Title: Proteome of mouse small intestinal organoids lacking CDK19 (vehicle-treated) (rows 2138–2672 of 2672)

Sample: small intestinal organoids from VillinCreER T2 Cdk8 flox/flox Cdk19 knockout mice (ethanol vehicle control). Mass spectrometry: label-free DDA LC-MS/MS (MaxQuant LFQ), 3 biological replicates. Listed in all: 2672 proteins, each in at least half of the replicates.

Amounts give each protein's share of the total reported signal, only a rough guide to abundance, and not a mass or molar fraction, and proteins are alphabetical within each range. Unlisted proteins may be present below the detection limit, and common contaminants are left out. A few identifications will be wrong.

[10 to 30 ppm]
Aatf (Protein AATF)
Abcc2 (ATP-binding cassette sub-family C member 2)
Abcg2 (Broad substrate specificity ATP-binding cassette transporter ABCG2)
Acot11 (Acyl-coenzyme A thioesterase 11)
Acot9/Acot10 (Acyl-coenzyme A thioesterase 9, mitochondrial)
Acp3 (Prostatic acid phosphatase)
Acsf3 (Malonate--CoA ligase ACSF3, mitochondrial)
Actr10 (Actin-related protein 10)
Aga (N(4)-(beta-N-acetylglucosaminyl)-L-asparaginase)
Ahctf1 (Protein ELYS)
Akap1 (A-kinase anchor protein 1, mitochondrial)
Alg2 (Alpha-1,3/1,6-mannosyltransferase ALG2)
Ano6 (Anoctamin-6)
Ap2a1 (AP-2 complex subunit alpha-1)
Ap3d1 (AP-3 complex subunit delta-1)
Apoo (MICOS complex subunit Mic26)
Arf6 (ADP-ribosylation factor 6)
Arfgap2 (ADP-ribosylation factor GTPase-activating protein 2)
Arglu1 (Arginine and glutamate-rich protein 1)
Arhgap17 (Rho GTPase-activating protein 17)
Arhgef1 (Rho guanine nucleotide exchange factor 1)
Arl1 (ADP-ribosylation factor-like protein 1)
Arl6ip5 (PRA1 family protein 3)
Armc1 (Armadillo repeat-containing protein 1)
Arpin (Arpin)
Asah1 (Acid ceramidase)
Atg3 (Ubiquitin-like-conjugating enzyme ATG3)
Atp6ap2 (Renin receptor)
Atp6v0d1 (V-type proton ATPase subunit d 1)
Atxn2 (Ataxin-2)
Bccip (BRCA2 and CDKN1A-interacting protein)
Birc6 (Dual E2 ubiquitin-conjugating enzyme/E3 ubiquitin-protein ligase BIRC6)
Bud31 (Protein BUD31 homolog)
Bysl (Bystin)
Ca8 (Carbonic anhydrase-related protein)
Camk1d (Calcium/calmodulin-dependent protein kinase type 1D)
Ccdc22 (Coiled-coil domain-containing protein 22)
Cd2bp2 (CD2 antigen cytoplasmic tail-binding protein 2)
Cdx2 (Homeobox protein CDX-2)
Cep55 (Centrosomal protein of 55 kDa)
Ces1e (Carboxylesterase 1E)
Cfb (Complement factor B)
Chlsn (Cholesin)
Chmp1b1/Chmp1b2 (Charged multivesicular body protein 1B1)
Chmp2a (Charged multivesicular body protein 2a)
Cib1 (Calcium and integrin-binding protein 1)
Cirbp (Cold-inducible RNA-binding protein)
Cobl (Protein cordon-bleu)
Commd9 (COMM domain-containing protein 9)
Coq3 (Ubiquinone biosynthesis O-methyltransferase, mitochondrial)
Coq6 (Ubiquinone biosynthesis monooxygenase COQ6, mitochondrial)
Cpsf2 (Cleavage and polyadenylation specificity factor subunit 2)
Cpsf3 (Cleavage and polyadenylation specificity factor subunit 3)
Csnk1a1 (Casein kinase I isoform alpha)
Cul5 (Cullin-5)
Cyp4f14 (Leukotriene-B4 omega-hydroxylase 3)
Dctn4 (Dynactin subunit 4)
Dhodh (Dihydroorotate dehydrogenase (quinone), mitochondrial)
Dido1 (Death-inducer obliterator 1)
Dis3 (Exosome complex exonuclease RRP44)
Dock1 (Dedicator of cytokinesis protein 1)
Dpf2 (Zinc finger protein ubi-d4)
Dpm1 (Dolichol-phosphate mannosyltransferase subunit 1)
Dpm3 (Dolichol-phosphate mannosyltransferase subunit 3)
Dpp4 (Dipeptidyl peptidase 4)
Dpyd (Dihydropyrimidine dehydrogenase [NADP(+)])
Edc3 (Enhancer of mRNA-decapping protein 3)
Eefsec (Selenocysteine-specific elongation factor)
Eif2b1 (Translation initiation factor eIF2B subunit alpha)
Eif2b2 (Translation initiation factor eIF2B subunit beta)
Emc2 (ER membrane protein complex subunit 2)
Emc3 (ER membrane protein complex subunit 3)
Eml2 (Echinoderm microtubule-associated protein-like 2)
Ephb2 (Ephrin type-B receptor 2)
Epn1 (Epsin-1)
Ermp1 (Endoplasmic reticulum metallopeptidase 1)
Etv6 (Transcription factor ETV6)
Exosc10 (Exosome complex component 10)
Fadd (FAS-associated death domain protein)
Fam114a2 (Protein FAM114A2)
Fam3c (Protein FAM3C)
Fam83b (Protein FAM83B)
Farp1 (FERM, ARHGEF and pleckstrin domain-containing protein 1)
Fech (Ferrochelatase, mitochondrial)
Fkbp15 (FK506-binding protein 15)
Fuca1 (Tissue alpha-L-fucosidase)
Fuom (Fucose mutarotase)
Gaa (Lysosomal alpha-glucosidase)
Gabpa (GA-binding protein alpha chain)
Galnt1 (Polypeptide N-acetylgalactosaminyltransferase 1)
Galnt4 (Polypeptide N-acetylgalactosaminyltransferase 4)
Gda (Guanine deaminase)
Gfer (FAD-linked sulfhydryl oxidase ALR)
Gfm2 (Ribosome-releasing factor 2, mitochondrial)
Gga1 (ADP-ribosylation factor-binding protein GGA1)
Gid8 (Glucose-induced degradation protein 8 homolog)
Gng5 (Guanine nucleotide-binding protein G(I)/G(S)/G(O) subunit gamma-5)
Gns (N-acetylglucosamine-6-sulfatase)
Golga5 (Golgin subfamily A member 5)
Grwd1 (Glutamate-rich WD repeat-containing protein 1)
Gstm5 (Glutathione S-transferase Mu 5)
Gstt2 (Glutathione S-transferase theta-2)
Gstz1 (Maleylacetoacetate isomerase)
Gtf2f2 (General transcription factor IIF subunit 2)
Gtpbp1 (GTP-binding protein 1)
Gtpbp4 (GTP-binding protein 4)
Hbs1l (HBS1-like protein)
Hdgfl2 (Hepatoma-derived growth factor-related protein 2)
Hectd3 (E3 ubiquitin-protein ligase HECTD3)
Higd2a (HIG1 domain family member 2A)
Hirip3 (HIRA-interacting protein 3)
Hypk (Huntingtin-interacting protein K)
Ier3ip1 (Immediate early response 3-interacting protein 1)
Ints3 (Integrator complex subunit 3)
Ipo11 (Importin-11)
Irgm1 (Immunity-related GTPase family M protein 1)
Isca2 (Iron-sulfur cluster assembly 2 homolog, mitochondrial)
Itm2b (Integral membrane protein 2B)
Kdsr (3-ketodihydrosphingosine reductase)
Kif11 (Kinesin-like protein KIF11)
Kif2a (Kinesin-like protein KIF2A)
Lamtor3 (Ragulator complex protein LAMTOR3)
Lhpp (Phospholysine phosphohistidine inorganic pyrophosphate phosphatase)
Lnpep (Leucyl-cystinyl aminopeptidase)
Lrpap1 (Alpha-2-macroglobulin receptor-associated protein)
Lrrfip2 (Leucine-rich repeat flightless-interacting protein 2)
Lxn (Latexin)
Map7 (Ensconsin)
Mapkapk5 (MAP kinase-activated protein kinase 5)
Mbd2 (Methyl-CpG-binding domain protein 2)
Mcfd2 (Multiple coagulation factor deficiency protein 2 homolog)
Mcts1 (Malignant T-cell-amplified sequence 1)
Mdc1 (Mediator of DNA damage checkpoint protein 1)
Mdp1 (Magnesium-dependent phosphatase 1)
Memo1 (Protein MEMO1)
Micu1 (Calcium uptake protein 1, mitochondrial)
Mindy1 (Ubiquitin carboxyl-terminal hydrolase MINDY-1)
Mms19 (MMS19 nucleotide excision repair protein homolog)
Mob1a/Mob1b (MOB kinase activator 1A)
Mocs1 (Molybdenum cofactor biosynthesis protein 1)
Mphosph10 (U3 small nucleolar ribonucleoprotein protein MPP10)
Mrpl11 (Large ribosomal subunit protein uL11m)
Mrpl13 (Large ribosomal subunit protein uL13m)
Mrpl23 (Large ribosomal subunit protein uL23m)
Mrpl28 (Large ribosomal subunit protein bL28m)
Mrpl30 (Large ribosomal subunit protein uL30m)
Mrpl34 (Large ribosomal subunit protein bL34m)
Mrps10 (Small ribosomal subunit protein uS10m)
Mrps16 (Small ribosomal subunit protein bS16m)
Mrrf (Ribosome-recycling factor, mitochondrial)
Mthfd2 (Bifunctional methylenetetrahydrofolate dehydrogenase/cyclohydrolase, mitochondrial)
Mtnd1 (NADH-ubiquinone oxidoreductase chain 1)
Mtnd4 (NADH-ubiquinone oxidoreductase chain 4)
Naa40 (N-alpha-acetyltransferase 40)
Nagk (N-acetyl-D-glucosamine kinase)
Necap2 (Adaptin ear-binding coat-associated protein 2)
Nedd4l (E3 ubiquitin-protein ligase NEDD4-like)
Nelfb (Negative elongation factor B)
Nelfcd (Negative elongation factor D)
Nelfe (Negative elongation factor E)
Nfia/Nfic/Nfix (Nuclear factor 1 A-type)
Nhlrc2 (NHL repeat-containing protein 2)
Nipsnap2 (Protein NipSnap homolog 2)
Nit1 (Deaminated glutathione amidase)
Nlrp6 (NACHT, LRR and PYD domains-containing protein 6)
Nt5c2 (Cytosolic purine 5'-nucleotidase)
Nubp1 (Cytosolic Fe-S cluster assembly factor NUBP1)
Nudcd1 (NudC domain-containing protein 1)
Nup107 (Nuclear pore complex protein Nup107)
Nup85 (Nuclear pore complex protein Nup85)
Paip1 (Polyadenylate-binding protein-interacting protein 1)
Parva (Alpha-parvin)
Pbdc1 (Protein PBDC1)
Pcsk5 (Proprotein convertase subtilisin/kexin type 5)
Pcyox1 (Prenylcysteine oxidase 1)
Pcyt1a (Choline-phosphate cytidylyltransferase A)
Pde12 (2',5'-phosphodiesterase 12)
Pds5b (Sister chromatid cohesion protein PDS5 homolog B)
Pelp1 (Proline-, glutamic acid- and leucine-rich protein 1)
Pes1 (Pescadillo homolog)
Phactr4 (Phosphatase and actin regulator 4)
Plpp2 (Phospholipid phosphatase 2)
Pml (Protein PML)
Pnkp (Bifunctional polynucleotide phosphatase/kinase)
Pno1 (RNA-binding protein PNO1)
Pofut1 (GDP-fucose protein O-fucosyltransferase 1)
Pola1 (DNA polymerase alpha catalytic subunit)
Pola2 (DNA polymerase alpha subunit B)
Pold1 (DNA polymerase delta catalytic subunit)
Pole3 (DNA polymerase epsilon subunit 3)
Ppig (Peptidyl-prolyl cis-trans isomerase G)
Ppih (Peptidyl-prolyl cis-trans isomerase H)
Ppl (Periplakin)
Ppm1a (Protein phosphatase 1A)
Prkca (Protein kinase C alpha type)
Prpf3 (U4/U6 small nuclear ribonucleoprotein Prp3)
Prpf4 (U4/U6 small nuclear ribonucleoprotein Prp4)
Prpsap2 (Phosphoribosyl pyrophosphate synthase-associated protein 2)
Prr15l (Proline-rich protein 15-like protein)
Prrc1 (Protein PRRC1)
Prxl2b (Prostamide/prostaglandin F synthase)
Psmd9 (26S proteasome non-ATPase regulatory subunit 9)
Psmg2 (Proteasome assembly chaperone 2)
Pter (N-acetyltaurine hydrolase)
Pus7 (Pseudouridylate synthase 7 homolog)
Rab35 (Ras-related protein Rab-35)
Rab5b (Ras-related protein Rab-5B)
Rab9a (Ras-related protein Rab-9A)
Rad50 (DNA repair protein RAD50)
Rap1b (Ras-related protein Rap-1b)
Rbm22 (Pre-mRNA-splicing factor RBM22)
Rbm42 (RNA-binding protein 42)
Rbx1 (E3 ubiquitin-protein ligase RBX1)
Rcor1/Rcor3 (REST corepressor 1)
Reg3a (Regenerating islet-derived protein 3-alpha)
Retsat (All-trans-retinol 13,14-reductase)
Rfk (Riboflavin kinase)
Rnaset2b/Rnaset2a (Ribonuclease T2-B)
Rock2 (Rho-associated protein kinase 2)
Rras2 (Ras-related protein R-Ras2)
Rreb1 (Ras-responsive element-binding protein 1)
Rrm2 (Ribonucleoside-diphosphate reductase subunit M2)
Rrp1 (Ribosomal RNA processing protein 1 homolog A)
Rwdd1 (RWD domain-containing protein 1)
S100g (Protein S100-G)
Saal1 (Protein SAAL1)
Sbds (Ribosome maturation protein SBDS)
Sccpdh (Saccharopine dehydrogenase-like oxidoreductase)
Scd1 (Acyl-CoA desaturase 1)
Scyl1 (N-terminal kinase-like protein)
Sec11a (Signal peptidase complex catalytic subunit SEC11A)
Sephs1 (Selenide, water dikinase 1)
Septin6 (Septin-6)
Serpinh1 (Serpin H1)
Sh2d4a (SH2 domain-containing protein 4A)
Sh3glb2 (Endophilin-B2)
Siae (Sialate O-acetylesterase)
Skt (Sickle tail protein)
Slc25a20 (Mitochondrial carnitine/acylcarnitine carrier protein)
Slc39a5 (Zinc transporter ZIP5)
Slc3a1 (Amino acid transporter heavy chain SLC3A1)
Slc44a4 (Choline transporter-like protein 4)
Slc6a6 (Sodium- and chloride-dependent taurine transporter)
Slc7a1 (High affinity cationic amino acid transporter 1)
Slc7a5 (Large neutral amino acids transporter small subunit 1)
Smarcb1 (SWI/SNF-related matrix-associated actin-dependent regulator of chromatin subfamily B member 1)
Smpdl3b (Acid sphingomyelinase-like phosphodiesterase 3b)
Sms (Spermine synthase)
Sqle (Squalene monooxygenase)
Srp19 (Signal recognition particle 19 kDa protein)
Stam2 (Signal transducing adapter molecule 2)
Stard4 (StAR-related lipid transfer protein 4)
Stard9/Kif13a (StAR-related lipid transfer protein 9)
Stom (Stomatin)
Stub1 (E3 ubiquitin-protein ligase CHIP)
Stxbp3 (Syntaxin-binding protein 3)
Sympk (Symplekin)
Thoc1 (THO complex subunit 1)
Thoc6 (THO complex subunit 6 homolog)
Thumpd1 (THUMP domain-containing protein 1)
Thyn1 (Thymocyte nuclear protein 1)
Tiprl (TIP41-like protein)
Tm7sf2 (Delta(14)-sterol reductase TM7SF2)
Tma16 (Translation machinery-associated protein 16)
Tmem97 (Sigma intracellular receptor 2)
Tmlhe (Trimethyllysine dioxygenase, mitochondrial)
Tollip (Toll-interacting protein)
Tom1l2 (TOM1-like protein 2)
Tomm34 (Mitochondrial import receptor subunit TOM34)
Tomm6 (Mitochondrial import receptor subunit TOM6 homolog)
Tor1aip1 (Torsin-1A-interacting protein 1)
Trabd (TraB domain-containing protein)
Trappc3 (Trafficking protein particle complex subunit 3)
Trim31 (E3 ubiquitin-protein ligase TRIM31)
Trmt6 (tRNA (adenine(58)-N(1))-methyltransferase non-catalytic subunit TRM6)
Ttc1 (Tetratricopeptide repeat protein 1)
Ttc38 (Tetratricopeptide repeat protein 38)
Ttll12 (Tubulin--tyrosine ligase-like protein 12)
Tut1 (Speckle targeted PIP5K1A-regulated poly(A) polymerase)
Uba5 (Ubiquitin-like modifier-activating enzyme 5)
Uba6 (Ubiquitin-like modifier-activating enzyme 6)
Ube2c (Ubiquitin-conjugating enzyme E2 C)
Ube2g2 (Ubiquitin-conjugating enzyme E2 G2)
Ube3a (Ubiquitin-protein ligase E3A)
Ubl5 (Ubiquitin-like protein 5)
Ufd1 (Ubiquitin recognition factor in ER-associated degradation protein 1)
Ufl1 (E3 UFM1-protein ligase 1)
Utp3 (Something about silencing protein 10)
Vps25 (Vacuolar protein-sorting-associated protein 25)
Vps36 (Vacuolar protein-sorting-associated protein 36)
Vti1a (Vesicle transport through interaction with t-SNAREs homolog 1A)
Vwa5a (von Willebrand factor A domain-containing protein 5A)
Wdhd1 (WD repeat and HMG-box DNA-binding protein 1)
Wdr74 (WD repeat-containing protein 74)
Xpnpep2 (Xaa-Pro aminopeptidase 2)
Xpo7 (Exportin-7)
Yes1/Src (Tyrosine-protein kinase Yes)
Ythdf3 (YTH domain-containing family protein 3)
Zc3h4 (Zinc finger CCCH domain-containing protein 4)
Zfr (Zinc finger RNA-binding protein)
Znf622 (Cytoplasmic 60S subunit biogenesis factor ZNF622)
Zw10 (Centromere/kinetochore protein zw10 homolog)
Zzef1 (Zinc finger ZZ-type and EF-hand domain-containing protein 1)

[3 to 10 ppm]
Aaas (Aladin)
Abcc3 (ATP-binding cassette sub-family C member 3)
Acot2 (Acyl-coenzyme A thioesterase 2, mitochondrial)
Acox3 (Peroxisomal acyl-coenzyme A oxidase 3)
Acy3 (N-acyl-aromatic-L-amino acid amidohydrolase (carboxylate-forming))
Ada (Adenosine deaminase)
Agfg1 (Arf-GAP domain and FG repeat-containing protein 1)
Alcam (CD166 antigen)
Ankrd17 (Ankyrin repeat domain-containing protein 17)
Ap3s1 (AP-3 complex subunit sigma-1)
Arfgap1 (ADP-ribosylation factor GTPase-activating protein 1)
Arhgap18 (Rho GTPase-activating protein 18)
Arsa (Arylsulfatase A)
Atg16l1 (Autophagy-related protein 16-1)
Atg4b (Cysteine protease ATG4B)
Atxn10 (Ataxin-10)
Bcl2l1 (Bcl-2-like protein 1)
Bid (BH3-interacting domain death agonist)
Blvrb (Flavin reductase (NADPH))
Bola3 (BolA-like protein 3)
Ca12 (Carbonic anhydrase 12)
Camsap3 (Calmodulin-regulated spectrin-associated protein 3)
Cant1 (Soluble calcium-activated nucleotidase 1)
Cc2d1b (Coiled-coil and C2 domain-containing protein 1B)
Ccdc134 (Coiled-coil domain-containing protein 134)
Cdc123 (Translation initiation factor eIF2 assembly protein)
Cdc73 (Parafibromin)
Cetn2 (Centrin-2)
Clrn3 (Clarin-3)
Cnot2 (CCR4-NOT transcription complex subunit 2)
Cnot3 (CCR4-NOT transcription complex subunit 3)
Commd1 (COMM domain-containing protein 1)
Cops9 (COP9 signalosome complex subunit 9)
Cpne1 (Copine-1)
Crot (Peroxisomal carnitine O-octanoyltransferase)
Csk (Tyrosine-protein kinase CSK)
Cstf3 (Cleavage stimulation factor subunit 3)
Cul4b (Cullin-4B)
Cyp4b1 (Cytochrome P450 4B1)
Cyrib (CYFIP-related Rac1 interactor B)
Dctn6 (Dynactin subunit 6)
Ddx27 (Probable ATP-dependent RNA helicase DDX27)
Ddx47 (Probable ATP-dependent RNA helicase DDX47)
Decr2 (Peroxisomal 2,4-dienoyl-CoA reductase [(3E)-enoyl-CoA-producing])
Dnm1 (Dynamin-1)
Dock7 (Dedicator of cytokinesis protein 7)
Dohh (Deoxyhypusine hydroxylase)
Dpp7 (Dipeptidyl peptidase 2)
Drg2 (Developmentally-regulated GTP-binding protein 2)
Dtd1 (D-aminoacyl-tRNA deacylase 1)
Dtd2 (D-aminoacyl-tRNA deacylase 2)
Dtymk (Thymidylate kinase)
Dync1li2 (Cytoplasmic dynein 1 light intermediate chain 2)
Ears2 (Nondiscriminating glutamyl-tRNA synthetase EARS2, mitochondrial)
Ecsit (Evolutionarily conserved signaling intermediate in Toll pathway, mitochondrial)
Elmo3 (Engulfment and cell motility protein 3)
Epb41 (Protein 4.1)
Erg28 (Ergosterol biosynthetic protein 28 homolog)
Esrra (Steroid hormone receptor ERR1)
Fermt1 (Fermitin family homolog 1)
Fmo4 (Dimethylaniline monooxygenase [N-oxide-forming] 4)
Fnbp4 (Formin-binding protein 4)
Fnta (Protein farnesyltransferase/geranylgeranyltransferase type-1 subunit alpha)
Fto (Alpha-ketoglutarate-dependent dioxygenase FTO)
G6pc1 (Glucose-6-phosphatase catalytic subunit 1)
Gcnt3 (Beta-1,3-galactosyl-O-glycosyl-glycoprotein beta-1,6-N-acetylglucosaminyltransferase 3)
Gimd1 (GTPase IMAP family member GIMD1)
Gltp (Glycolipid transfer protein)
Gna13 (Guanine nucleotide-binding protein subunit alpha-13)
Golph3 (Golgi phosphoprotein 3)
Gosr1 (Golgi SNAP receptor complex member 1)
Gramd2b (GRAM domain-containing protein 2B)
Gtf2b (Transcription initiation factor IIB)
Gtf2e1 (General transcription factor IIE subunit 1)
Gtf3c4 (General transcription factor 3C polypeptide 4)
Heatr3 (HEAT repeat-containing protein 3)
Hnf1a (Hepatocyte nuclear factor 1-alpha)
Hook2 (Protein Hook homolog 2)
Hpf1 (Histone PARylation factor 1)
Hs2st1 (Heparan sulfate 2-O-sulfotransferase 1)
Hsdl2 (Hydroxysteroid dehydrogenase-like protein 2)
Hspbp1 (Hsp70-binding protein 1)
Htatsf1 (17S U2 SnRNP complex component HTATSF1)
Ints12 (Integrator complex subunit 12)
Ints4 (Integrator complex subunit 4)
Irf3 (Interferon regulatory factor 3)
Isoc2a (Isochorismatase domain-containing protein 2A)
Iws1 (Protein IWS1 homolog)
Kat7 (Histone acetyltransferase KAT7)
Kcmf1 (E3 ubiquitin-protein ligase KCMF1)
Kif15 (Kinesin-like protein KIF15)
Kif23 (Kinesin-like protein KIF23)
Klf5 (Krueppel-like factor 5)
L2hgdh (L-2-hydroxyglutarate dehydrogenase, mitochondrial)
Lama5 (Laminin subunit alpha-5)
Las1l (Ribosomal biogenesis protein LAS1L)
Llgl2 (LLGL scribble cell polarity complex component 2)
Lrrc1 (Leucine-rich repeat-containing protein 1)
Man1a1 (Mannosyl-oligosaccharide 1,2-alpha-mannosidase IA)
Map2k3 (Dual specificity mitogen-activated protein kinase kinase 3)
Mboat7 (Membrane-bound acylglycerophosphatidylinositol O-acyltransferase MBOAT7)
Mcmbp (Mini-chromosome maintenance complex-binding protein)
Micall2 (MICAL-like protein 2)
Mob2 (MOB kinase activator 2)
Mob4 (MOB-like protein phocein)
Mon2 (Protein MON2 homolog)
Mrpl15 (Large ribosomal subunit protein uL15m)
Mrpl16 (Large ribosomal subunit protein uL16m)
Mrpl17 (Large ribosomal subunit protein bL17m)
Mrpl21 (Large ribosomal subunit protein bL21m)
Mrpl3 (Large ribosomal subunit protein uL3m)
Mrpl55 (Large ribosomal subunit protein mL55)
Mtfr1l (Mitochondrial fission regulator 1-like)
Mylk (Myosin light chain kinase, smooth muscle)
Myo1c (Unconventional myosin-Ic)
Myo1e (Unconventional myosin-Ie)
Nbeal2 (Neurobeachin-like protein 2)
Ncoa5 (Nuclear receptor coactivator 5)
Ndufaf2 (NADH dehydrogenase [ubiquinone] 1 alpha subcomplex assembly factor 2)
Necap1 (Adaptin ear-binding coat-associated protein 1)
Ngdn (Neuroguidin)
Nipbl (Nipped-B-like protein)
Nipsnap3b (Protein NipSnap homolog 3B)
Npepl1 (Probable aminopeptidase NPEPL1)
Nub1 (NEDD8 ultimate buster 1)
Otud6b (Deubiquitinase OTUD6B)
Pdcd2 (Programmed cell death protein 2)
Pex39 (Peroxisomal biogenesis factor 39)
Pex5 (Peroxisomal targeting signal 1 receptor)
Pgm3 (Phosphoacetylglucosamine mutase)
Pi4ka (Phosphatidylinositol 4-kinase alpha)
Pigk (GPI-anchor transamidase)
Pipox (Peroxisomal sarcosine oxidase)
Plrg1 (Pleiotropic regulator 1)
Pnpla6 (Patatin-like phospholipase domain-containing protein 6)
Polr1c (DNA-directed RNA polymerases I and III subunit RPAC1)
Polr2d (DNA-directed RNA polymerase II subunit RPB4)
Pomp (Proteasome maturation protein)
Ppp1r10 (Serine/threonine-protein phosphatase 1 regulatory subunit 10)
Ppp2r5e (Serine/threonine-protein phosphatase 2A 56 kDa regulatory subunit epsilon isoform)
Ppp4r1 (Serine/threonine-protein phosphatase 4 regulatory subunit 1)
Praf2 (PRA1 family protein 2)
Prim1 (DNA primase small subunit)
Prim2 (DNA primase large subunit)
Prkag1/Prkag2 (5'-AMP-activated protein kinase subunit gamma-1)
Prkar1a (cAMP-dependent protein kinase type I-alpha regulatory subunit)
Prune1 (Exopolyphosphatase PRUNE1)
Psen1 (Presenilin-1)
Psmb10 (Proteasome subunit beta type-10)
Psmf1 (Proteasome inhibitor PI31 subunit)
Ptpn23 (Tyrosine-protein phosphatase non-receptor type 23)
Pum3 (Pumilio homolog 3)
Pyurf (Protein preY, mitochondrial)
Rab11fip1 (Rab11 family-interacting protein 1)
Rap2c/Rap2a/Rap2b (Ras-related protein Rap-2c)
Rars2 (Probable arginine--tRNA ligase, mitochondrial)
Rbm12 (RNA-binding protein 12)
Rbm28 (RNA-binding protein 28)
Rbm5 (RNA-binding protein 5)
Rcn2 (Reticulocalbin-2)
Rfc5 (Replication factor C subunit 5)
Rhot2 (Mitochondrial Rho GTPase 2)
Rnf114 (E3 ubiquitin-protein ligase RNF114)
Rnf2/Ring1 (E3 ubiquitin-protein ligase RING2)
Rnf213 (E3 ubiquitin-protein ligase RNF213)
Rp2 (Protein XRP2)
Rpia (Ribose-5-phosphate isomerase)
Rpp30 (Ribonuclease P protein subunit p30)
Rps19bp1 (Active regulator of SIRT1)
Rtn4ip1 (NAD(P)H oxidoreductase RTN4IP1, mitochondrial)
Scamp3 (Secretory carrier-associated membrane protein 3)
Sec14l2 (SEC14-like protein 2)
Serpinb5 (Serpin B5)
Shoc2 (Leucine-rich repeat protein SHOC-2)
Slc12a9 (Solute carrier family 12 member 9)
Slc27a2 (Long-chain fatty acid transport protein 2)
Slc35b1 (Solute carrier family 35 member B1)
Smad4 (Mothers against decapentaplegic homolog 4)
Snx12 (Sorting nexin-12)
Soat1 (Sterol O-acyltransferase 1)
Srxn1 (Sulfiredoxin-1)
Stau1 (Double-stranded RNA-binding protein Staufen homolog 1)
Stx8 (Syntaxin-8)
Swap70 (Switch-associated protein 70)
Tapbpl (Tapasin-related protein)
Tbc1d8b (TBC1 domain family member 8B)
Tfip11 (Tuftelin-interacting protein 11)
Tln2 (Talin-2)
Tmem14c (Transmembrane protein 14C)
Tmem30a (Cell cycle control protein 50A)
Tmx1 (Thioredoxin-related transmembrane protein 1)
Tnpo2 (Transportin-2)
Tprn (Taperin)
Trmt2a (tRNA (uracil-5-)-methyltransferase homolog A)
Trpm4 (Transient receptor potential cation channel subfamily M member 4)
Tsr2 (Pre-rRNA-processing protein TSR2 homolog)
Tubg1 (Tubulin gamma-1 chain)
Uap1 (UDP-N-acetylhexosamine pyrophosphorylase)
Ube2g1 (Ubiquitin-conjugating enzyme E2 G1)
Ube2h (Ubiquitin-conjugating enzyme E2 H)
Ubr7 (Putative E3 ubiquitin-protein ligase UBR7)
Ufsp2 (Ufm1-specific protease 2)
Ugt2b17 (UDP-glucuronosyltransferase 2B17)
Usp3 (Ubiquitin carboxyl-terminal hydrolase 3)
Usp47 (Ubiquitin carboxyl-terminal hydrolase 47)
Utp18 (U3 small nucleolar RNA-associated protein 18 homolog)
Vwa8 (von Willebrand factor A domain-containing protein 8)
Wasl (Actin nucleation-promoting factor WASL)
Wdr11 (WD repeat-containing protein 11)
Wdr5 (WD repeat-containing protein 5)
Wdr82 (WD repeat-containing protein 82)
Wtap (Pre-mRNA-splicing regulator WTAP)
Xpo4 (Exportin-4)
Xpot (Exportin-T)
Yars2 (Tyrosine--tRNA ligase, mitochondrial)
Yipf6 (Protein YIPF6)
Zc3h14 (Zinc finger CCCH domain-containing protein 14)
Znf598 (E3 ubiquitin-protein ligase ZNF598)
Znf638 (Zinc finger protein 638)
Znf830 (Zinc finger protein 830)
Zpr1 (Zinc finger protein ZPR1)

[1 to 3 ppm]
Apaf1 (Apoptotic protease-activating factor 1)
Dcp1a (mRNA-decapping enzyme 1A)
Dop1b (Protein DOP1B)
Lipe (Hormone-sensitive lipase)
Nrbp1 (Nuclear receptor-binding protein)
Nup188 (Nucleoporin NUP188)
Optn (Optineurin)
Slfn9 (Schlafen family member 9)
Virma (Protein virilizer homolog)
Vps37c (Vacuolar protein sorting-associated protein 37C)
Xrcc6 (X-ray repair cross-complementing protein 6)